== Cavia porcellus ATP2A2 – Calcium-transporting ATPase [A0A286XFU8] ==

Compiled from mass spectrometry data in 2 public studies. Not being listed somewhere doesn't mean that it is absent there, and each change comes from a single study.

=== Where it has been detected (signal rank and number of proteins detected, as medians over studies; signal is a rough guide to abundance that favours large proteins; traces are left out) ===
- retina: no. 110 of 6600 (1 study)
- choroid: no. 470 of 6700 (1 study)
- cochlea: no. 540 of 1300 (1 study)